## Homo sapiens TGFB1 Transforming growth factor beta-1 proprotein (entries 1 to 222 of 445)

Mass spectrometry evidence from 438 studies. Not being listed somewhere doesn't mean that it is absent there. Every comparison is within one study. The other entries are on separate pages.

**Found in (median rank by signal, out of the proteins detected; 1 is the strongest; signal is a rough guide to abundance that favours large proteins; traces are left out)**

dentin [no. 29 of 120 (1 study)]
blood platelets [no. 210 of 2600 (4 studies, 150 to 250)]
platelets [no. 240 of 3100 (7 studies, 180 to 810)]
peripheral blood mononuclear cells [no. 700 of 6300 (3 studies, 570 to 1900)]
microglia [no. 760 of 7200 (1 study)]
skull [no. 630 of 4200 (2 studies, 340 to 910)]
iPSC-derived microglia [no. 910 of 6700 (2 studies, 680 to 1100)]
NP/inner annulus fibrosus [no. 390 of 990 (1 study)]
occipital artery [no. 810 of 4200 (1 study)]
inner annulus fibrosus [no. 400 of 970 (1 study)]
nucleus pulposus [no. 400 of 830 (1 study)]
THP-1 cells [no. 1100 of 4400 (7 studies, 550 to 3800)]
blood [no. 980 of 3400 (1 study)]
semen [no. 590 of 1300 (2 studies, 490 to 690)]
THP-1 cells (Homo sapiens with Mycobacterium marinum) [no. 930 of 3100 (1 study)]
pelvis [no. 1300 of 5400 (1 study)]
blood plasma [no. 570 of 930 (3 studies, 380 to 680)]
AML blasts [no. 1500 of 5800 (2 studies, 1000 to 2000)]
vertebra [no. 1500 of 5700 (1 study)]
thrombus [no. 860 of 1800 (2 studies, 310 to 1400)]
meninges [no. 1200 of 3100 (1 study)]
THP-1 macrophages [no. 1500 of 5200 (8 studies, middle half 1000 to 1800)]
peripheral blood leukemia cells [no. 1700 of 5600 (3 studies, 1500 to 2300)]
H460 cells [no. 1800 of 6500 (1 study)]
MUTZ-3 cells [no. 1500 of 4200 (1 study)]
SaOS-2 cells [no. 1700 of 5400 (2 studies, 1600 to 1800)]
thoracic aorta [no. 1900 of 6800 (1 study)]
peripheral blood AML blasts [no. 1700 of 5500 (1 study)]
outer annulus fibrosus [no. 920 of 1500 (1 study)]
blood neutrophils [no. 1500 of 3900 (8 studies, middle half 1400 to 1600)]
VM-Cub-1 cells [no. 1200 of 2400 (1 study)]
cultured cancer cells [no. 2300 of 8300 (1 study)]
TEX cells [no. 2100 of 6800 (1 study)]
H4 cells [no. 1900 of 5100 (1 study)]
neutrophils [no. 1500 of 3200 (3 studies, 870 to 1800)]
N/TERT-1 keratinocytes [no. 2200 of 6900 (1 study)]
iPSC-derived endothelial cells [no. 2200 of 6700 (1 study)]
blood outgrowth endothelial cells [no. 2500 of 8300 (1 study)]
OCI cells [no. 1500 of 2900 (1 study)]
CD8+ T cells [no. 1500 of 2900 (1 study)]
temporal artery [no. 1800 of 4200 (1 study)]
acute myeloid leukemia cells [no. 1800 of 4300 (1 study)]
MEG-01 cells [no. 2400 of 7300 (2 studies, 910 to 3900)]
skull bone marrow [no. 1800 of 4300 (1 study)]
intermediate monocytes [no. 1800 of 4100 (1 study)]
THP-1 macrophages (Homo sapiens with Vaccinia virus) [no. 2400 of 7200 (1 study)]
MV4-11 cells [no. 2300 of 6300 (6 studies, 1500 to 4800)]
lung microvascular endothelial cells [no. 2000 of 4600 (1 study)]
AML cells [no. 2200 of 5800 (4 studies, 1600 to 3100)]
U1 cells (Homo sapiens with Human immunodeficiency virus 1) [no. 2400 of 6400 (1 study)]
hTERT-BJ-5ta fibroblasts [no. 1400 of 2300 (1 study)]
HCT-15 cells [no. 2200 of 5400 (1 study)]
PSN1 cells [no. 2800 of 8900 (1 study)]
liver endothelial cells [no. 2800 of 8400 (1 study)]
H1688 cells [no. 1400 of 2200 (1 study)]
HBLAK cells [no. 1500 of 2400 (1 study)]
placenta barrier model [no. 2600 of 7000 (1 study)]
carotid atherosclerotic plaque [no. 2000 of 4400 (1 study)]
lung endothelial cells [no. 2900 of 8500 (1 study)]
OVCAR-8 cells [no. 2500 of 6600 (1 study)]
lymphoma cell lines [no. 3000 of 9100 (1 study)]
macrophages [no. 1900 of 3600 (2 studies, 1200 to 2600)]
luminal progenitor cells [no. 2400 of 5800 (1 study)]
A673 cells [no. 2400 of 5900 (2 studies, 2000 to 2900)]
adipose-derived stem cells [no. 1800 of 3100 (1 study)]
pancreatic cancer cells [no. 2000 of 4000 (1 study)]
brain endothelial cells [no. 3000 of 8500 (1 study)]
leukemic stem/progenitor cells [no. 2900 of 7800 (1 study)]
dermal microvascular endothelial cells [no. 2700 of 6700 (2 studies, 1900 to 3400)]
monocyte-derived macrophages [no. 2500 of 5800 (5 studies, 730 to 3600)]
U937 cells [no. 2500 of 5800 (5 studies, 2300 to 3400)]
cardiac endothelial cells [no. 3100 of 8400 (1 study)]
endothelial colony forming cells [no. 3100 of 8300 (1 study)]
granulosa cells [no. 2400 of 5200 (2 studies, 1900 to 3000)]
K562 cells [no. 2700 of 6500 (18 studies, middle half 2100 to 3500)]
CD4+ CAR-T cells [no. 2400 of 5100 (1 study)]
aortic endothelial cells [no. 3100 of 8600 (1 study)]
sputum [no. 1700 of 2600 (1 study)]
umbilical vein endothelial cells [no. 2600 of 5900 (3 studies, 2400 to 3900)]
H1299 cells [no. 3000 of 7500 (2 studies, 1400 to 4500)]
CD4+ T cells [no. 3000 of 7700 (2 studies, 2100 to 3900)]
monocytes [no. 1900 of 3000 (1 study)]
MEL202 R625G-DEG cells [no. 3100 of 7900 (1 study)]
iPSC-derived astrocytes [no. 2900 of 6900 (3 studies, 2800 to 3200)]
fibroblasts (Homo sapiens with Human betaherpesvirus 5) [no. 2900 of 6900 (1 study)]
kidney endothelial cells [no. 3200 of 8500 (1 study)]
pelvis bone marrow [no. 2600 of 5500 (1 study)]
CD8+ CAR-T cells [no. 2800 of 6400 (1 study)]
KBM-7 cells [no. 3100 of 7500 (1 study)]
cardiac fibroblasts [no. 2300 of 3900 (1 study)]
ovarian clear cell carcinoma cells [no. 2900 of 6100 (1 study)]
T cells [no. 2500 of 4400 (5 studies, 1300 to 3100)]
vertebra bone marrow [no. 2800 of 5400 (1 study)]
bile duct [no. 2600 of 4600 (1 study)]
HK-2 cells (Homo sapiens with Severe acute respiratory syndrome coronavirus 2) [no. 2500 of 4300 (1 study)]
OV231 cells [no. 3200 of 7200 (1 study)]
pancreatic neuroendocrine neoplasm [no. 3200 of 7000 (1 study)]
CD34+ bone marrow cells [no. 2400 of 4100 (1 study)]
hepatic stellate cells [no. 3000 of 6400 (1 study)]
spleen [no. 2200 of 3200 (1 study)]
RKO cells [no. 3200 of 7000 (5 studies, 470 to 5000)]
skin [no. 2700 of 4700 (1 study)]
dermal lymphatic endothelial cells [no. 2600 of 4600 (1 study)]
jejunal enteroids [no. 3200 of 6700 (1 study)]
hematopoietic stem cells [no. 2300 of 3500 (1 study)]
aortic smooth muscle cells [no. 2800 of 5300 (1 study)]
HFFF2 cells (Homo sapiens with Human betaherpesvirus 5) [no. 3200 of 6800 (1 study)]
CD4+CCR6+ T cells [no. 2800 of 5000 (1 study)]
NCI-H2030 cells [no. 3500 of 7900 (1 study)]
HUVEC [no. 3200 of 6500 (5 studies, 2700 to 3900)]
fibroblasts [no. 3400 of 7300 (3 studies, 2300 to 4700)]
HEL cells [no. 2900 of 5500 (1 study)]
EA.hy926 cells [no. 3500 of 7900 (2 studies, 2800 to 4300)]
pleura [no. 3000 of 5500 (1 study)]
HL-60 cells [no. 3000 of 5500 (2 studies, 2500 to 3400)]
HFFF2 cells [no. 3300 of 6700 (1 study)]
iPSC-derived astrocytes (Homo sapiens with JC polyomavirus) [no. 3500 of 7600 (1 study)]
A2780 cells [no. 3500 of 7600 (2 studies, 3100 to 4000)]
MDA-MB-231 cells [no. 3700 of 8200 (6 studies, 1900 to 6500)]
KM12C cells [no. 3300 of 6800 (1 study)]
liver metastasis [no. 3400 of 7000 (1 study)]
bladder cancer cell lines [no. 2900 of 4900 (1 study)]
valve interstitial cells [no. 3600 of 7600 (1 study)]
lentoid bodies [no. 3800 of 8700 (1 study)]
coronary artery endothelial cells [no. 2800 of 4800 (2 studies, 2500 to 3200)]
peripheral blood leukocytes [no. 2700 of 4100 (1 study)]
U2OS cells [no. 3500 of 7000 (10 studies, middle half 3000 to 3900)]
keratinocytes [no. 2700 of 4000 (1 study)]
melanoma cells [no. 3300 of 6100 (2 studies, 2900 to 3700)]
HepG2 cells [no. 3900 of 8200 (2 studies, 2700 to 5000)]
brain microvascular endothelial cells [no. 3000 of 5100 (4 studies, 2300 to 4300)]
liver sinusoidal endothelial cells [no. 3500 of 6800 (1 study)]
endothelial cells [no. 2800 of 4300 (1 study)]
OCI-Ly1 cells [no. 3800 of 7900 (1 study)]
SET-2 cells [no. 3300 of 5900 (1 study)]
CaOV3 cells [no. 3100 of 5000 (1 study)]
mobilized peripheral blood CD34+ cells [no. 3900 of 8300 (1 study)]
HAP1 cells [no. 3900 of 8100 (4 studies, 2400 to 5300)]
iPSC-derived macrophages [no. 3200 of 5300 (3 studies, 1900 to 4100)]
HEK293 cells [no. 3800 of 7300 (6 studies, 1700 to 4800)]
SH-SY5Y cells [no. 4200 of 9000 (2 studies, 1800 to 6500)]
Hs 578T cells [no. 3300 of 5800 (1 study)]
LP-1 cells [no. 4000 of 8100 (1 study)]
skin organoid epidermis [no. 3700 of 7100 (1 study)]
SCaBER cells [no. 3300 of 5400 (1 study)]
foreskin fibroblasts [no. 3800 of 7200 (1 study)]
induced neurons [no. 3700 of 6700 (2 studies, 3400 to 4000)]
lung [no. 4400 of 9800 (2 studies, 3900 to 4900)]
liver [no. 3500 of 6300 (2 studies, 1900 to 5200)]
SW1463 cells [no. 4200 of 8600 (1 study)]
SK-N-SH cells (Homo sapiens with Severe acute respiratory syndrome coronavirus 2) [no. 3100 of 4600 (1 study)]
Calu-3 cells (Homo sapiens with Severe acute respiratory syndrome coronavirus 2) [no. 3900 of 7500 (2 studies, 2900 to 4900)]
Ewing sarcoma cells [no. 3900 of 7300 (1 study)]
colon organoids [no. 3800 of 6800 (1 study)]
OCI-AML3 cells [no. 3300 of 5100 (2 studies, 2800 to 3700)]
IMR-90 cells [no. 4000 of 7500 (1 study)]
SUM159PT cells [no. 3600 of 6000 (4 studies, 2900 to 4700)]
HFFF-TERT fibroblasts (Homo sapiens with Human betaherpesvirus 5) [no. 3800 of 7000 (2 studies, 3800 to 3900)]
HT-1080 cells [no. 4300 of 8500 (2 studies, 4200 to 4400)]
AGS cells [no. 3700 of 6500 (2 studies, 2400 to 5000)]
pancreatic tumor [no. 4200 of 8200 (2 studies, 4100 to 4300)]
PC-3 cells [no. 4200 of 8300 (2 studies, 2500 to 6000)]
1321N1 cells [no. 4900 of 11000 (1 study)]
UT-7 cells [no. 3600 of 5900 (1 study)]
glioblastoma [no. 4300 of 8300 (2 studies, 3600 to 4900)]
choroid plexus organoids [no. 3700 of 6300 (1 study)]
bone marrow plasma cells [no. 3600 of 5900 (1 study)]
skin fibroblasts [no. 4000 of 7300 (2 studies, 2300 to 5800)]
lung tumor [no. 3600 of 5900 (2 studies, 3200 to 4100)]
MOLM-13 cells [no. 4100 of 7600 (2 studies, 3400 to 4900)]
BJ-5ta cells [no. 3800 of 6400 (1 study)]
ERα-CALUX cells [no. 3300 of 4700 (1 study)]
dermal fibroblasts [no. 3800 of 6100 (4 studies, 3400 to 4800)]
cancer-associated fibroblasts [no. 3800 of 6400 (1 study)]
BLM cells [no. 4300 of 7700 (1 study)]
embryoid bodies [no. 4100 of 7200 (1 study)]
NALM-6 cells [no. 4400 of 8100 (1 study)]
ARPE-19 cells [no. 4500 of 8300 (1 study)]
OECM-1 cells [no. 4000 of 6700 (1 study)]
JJN-3 cells [no. 4500 of 8400 (1 study)]
osteoblasts [no. 4200 of 7100 (1 study)]
MRC-5 cells (Homo sapiens with Simian adenovirus Y25 with Severe acute respiratory syndrome coronavirus 2) [no. 3800 of 5900 (1 study)]
pericytes [no. 4000 of 6500 (1 study)]
LX-2 cells [no. 4200 of 7300 (2 studies, 3800 to 4700)]
HCT116 cells [no. 4500 of 8300 (6 studies, 3600 to 5400)]
MRC-5 cells [no. 3800 of 5900 (1 study)]
astrocytes [no. 3700 of 5600 (1 study)]
Ramos cells [no. 4100 of 6700 (2 studies)]
BT-549 cells [no. 4200 of 7000 (1 study)]
A375 cells [no. 4700 of 8500 (2 studies, 3800 to 5500)]
A549 cells [no. 4300 of 7300 (7 studies, 3100 to 5300)]
articular chondrocytes [no. 4300 of 7200 (1 study)]
LPS141 cells [no. 4600 of 8200 (1 study)]
proximal tubular epithelial cells [no. 4100 of 6400 (1 study)]
astrocytes (Homo sapiens with Severe acute respiratory syndrome coronavirus 2) [no. 3800 of 5600 (1 study)]
Huh7 cells [no. 4600 of 8200 (3 studies, 3700 to 4900)]
EOL-1 cells [no. 4000 of 5900 (1 study)]
A549 cells (Homo sapiens with Influenza A virus) [no. 4900 of 8800 (2 studies, 4200 to 5500)]
RCC4 cells [no. 4200 of 6300 (1 study)]
HUVEC-CS cells [no. 4100 of 5900 (1 study)]
SW1990 cells [no. 4400 of 7000 (1 study)]
Kasumi-1 cells [no. 4100 of 5900 (1 study)]
HCCLM3 cells [no. 4100 of 5800 (1 study)]
CD34+ hematopoietic stem/progenitor cells [no. 4500 of 7000 (1 study)]
giant cell tumor of bone cells [no. 4500 of 7000 (1 study)]
breast [no. 4600 of 7300 (1 study)]
fibroblasts (Homo sapiens with Murine respirovirus) [no. 4700 of 7300 (1 study)]
OPM-2 cells [no. 4900 of 8100 (1 study)]
breast tumor [no. 4500 of 6700 (1 study)]
MCF10A cells [no. 5000 of 8400 (2 studies, 4700 to 5400)]
organotypic epidermis [no. 4500 of 6700 (1 study)]
HFFF-TERT fibroblasts (Homo sapiens with human cytomegalovirus) [no. 4700 of 7300 (1 study)]
mesenchymal stem cells [no. 4600 of 6900 (2 studies, 3900 to 5300)]
A431 cells [no. 4900 of 7900 (1 study)]
induced pluripotent stem cells [no. 4700 of 7100 (1 study)]
osteosarcoma cells [no. 4700 of 7100 (1 study)]
medulloblastoma [no. 5100 of 8200 (1 study)]
TT cells [no. 5100 of 8100 (1 study)]
medulloblastoma tumor [no. 5200 of 8300 (1 study)]
OV81.2 cells [no. 4800 of 7200 (1 study)]
cancer cell lines [no. 4700 of 6900 (2 studies, 4500 to 5000)]
Jurkat cells [no. 4900 of 7100 (2 studies, 4700 to 5000)]